== A0A287UZC3 (Eukaryotic translation initiation factor 3 subunit G) in Hordeum vulgare ==

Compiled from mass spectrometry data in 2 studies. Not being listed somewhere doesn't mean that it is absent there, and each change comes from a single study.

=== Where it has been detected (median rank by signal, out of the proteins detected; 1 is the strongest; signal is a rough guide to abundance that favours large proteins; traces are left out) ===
- shoot; #410 of 1800 (1 study)
- root; #530 of 1900 (1 study)
- root tip; #1300 of 3900 (1 study)

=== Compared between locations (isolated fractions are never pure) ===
- Hordeum vulgare; shoot vs root, untreated: 1.6× higher (n=3)